== ImpL3, L-lactate dehydrogenase in Drosophila melanogaster ==

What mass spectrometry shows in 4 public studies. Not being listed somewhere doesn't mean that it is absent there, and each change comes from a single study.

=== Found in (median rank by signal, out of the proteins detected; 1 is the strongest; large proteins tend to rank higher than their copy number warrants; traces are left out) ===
- female reproductive tract — rank 640 of 1700 (1 study)
- midgut — rank 860 of 1400 (1 study)
- male accessory gland — rank 920 of 1500 (1 study)

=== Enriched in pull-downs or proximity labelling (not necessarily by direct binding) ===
- streptavidin pull-downs of biotinylated proteins from Drosophila S2 cells; dSTING-MiniTurbo pull-down vs EGFP control: 5.6x (n=6)

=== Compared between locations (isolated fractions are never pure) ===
- Drosophila melanogaster; jump muscle vs flight muscle: 1.9x lower (n=2)